**Lipids of activated human cord-blood CD4+ T cells (Th0 controls for Th17 cultures)**

CD4+ T cells isolated from human umbilical cord blood were stimulated with plate-bound anti-CD3 and soluble anti-CD28 in serum-free medium. No polarizing cytokines were added, so these Th0 cells serve as the reference for parallel Th17 cultures, which received IL-6, IL-1β and TGF-β1. Lipid extracts were analysed by untargeted liquid chromatography–mass spectrometry with positive electrospray ionization.

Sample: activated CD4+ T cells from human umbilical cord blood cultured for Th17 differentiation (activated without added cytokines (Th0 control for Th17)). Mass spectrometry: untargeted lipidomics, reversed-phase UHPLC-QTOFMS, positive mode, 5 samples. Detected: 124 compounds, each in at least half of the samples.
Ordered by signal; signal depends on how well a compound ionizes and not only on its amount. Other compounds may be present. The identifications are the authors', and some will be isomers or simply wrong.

* SM 34:1;O2
* CE 16:0
* LPC 18:1
* SM 18:0;O2/16:0
* PC 16:0/18:1
* SM 18:1;O2/24:0
* SM 42:3;O2
* SM 40:1;O2
* PC 32:1
* PC 16:0/16:0
* PC 30:0
* PC 34:2
* SM 42:1;O2
* TG 16:0_18:1_18:1
* PC 36:2
* SM 32:1;O2
* SM 36:1;O2
* LPC 16:0
* TG 18:1_18:1_18:1
* PE O-16:0/22:6 or PE P-18:0/20:5
* TG 50:1
* TG 14:0_18:1_18:1
* TG 14:0_16:0_18:1
* PE 16:0/18:1
* TG 16:0_18:1_18:2
* TG 12:0_18:1_18:1 or TG 14:0_16:0_18:2
* TG 16:0_16:0_16:0
* LPC 18:0
* TG 18:1_18:1_18:2
* PC 36:1
* TG 16:1_18:1_12:0
* TG 52:2
* PC 36:3
* TG 54:3
* TG 50:2
* TG 18:1_18:2_18:2
* TG 48:1
* PE 38:4
* TG 46:0
* TG 50:0
* PC O-32:0
* LPC O-16:0
* TG 18:0_18:0_18:0
* TG 52:3
* TG 16:0_18:0_18:1
* Cer 18:1;O2/24:0
* TG 16:0_18:2_18:2
* TG 52:0
* TG 48:0
* PC 32:2
* TG 16:0_18:2_18:3
* TG 54:4
* TG 54:5
* PE 34:2
* PC O-16:0/18:1
* PE O-38:5 or PE P-38:4
* SM 16:1;O2/18:1 or SM 18:2;O2/16:0 [detected in 4 of 5]
* TG 16:0_16:0_12:0
* PC 18:0/18:0
* TG 16:0_18:2_12:0
* TG 50:3
* TG 18:2_18:2_18:2 or TG 18:1_18:2_18:3
* PE 36:4
* Cer 18:1;O2/16:0
* Cer 18:1;O2/24:1
* PC 34:3
* TG 48:3
* TG 52:4
* SM 42:2;O2
* TG 54:2
* PC 38:3
* TG 56:5
* PC 38:4
* TG 54:6
* TG 47:0
* PC 38:2
* TG 49:0
* TG 54:1
* PC O-34:3
* PC 36:4
* TG 56:3
* PC O-34:2
* CE 18:2
* TG 14:0_18:2_18:2
* PC 38:5
* PC 33:1
* TG 52:5
* TG 16:0_18:1_22:5 or TG 18:1_18:1_20:4
* CE 18:1
* TG 56:4
* LacCer 18:1;O2/16:0
* TG 49:1
* TG 56:2
* TG 18:0_18:1_20:4
* TG 47:1
* PC 31:0
* TG 49:2
* PC O-36:3
* TG 51:1
* PC P-18:0/18:1
* PC O-38:5
* PC 35:1
* PC O-32:1
* PC O-36:4
* PC 38:1
* TG 56:6
* PC 35:2
* PC 33:0
* TG 16:0_18:2_22:5
* PC 40:5
* TG O-52:2 or TG P-52:1
* TG 53:2
* PC 40:6
* TG 51:2
* TG 53:3
* TG 51:3
* PC 36:5
* TG 52:6
* TG 58:6
* TG 53:4
* PC 38:6
* TG 16:0_18:2_22:6
* TG 58:9 [detected in 3 of 5]
* TG 18:1_18:1_22:6 [detected in 3 of 5]

The strongest signal comes from sphingomyelin 34:1. Cholesteryl ester 16:0, lysophosphatidylcholine 18:1 and several very-long-chain sphingomyelins are also prominent, alongside many triacylglycerols. Ionization efficiency varies strongly between lipid classes, so the order across classes is not a guide to abundance.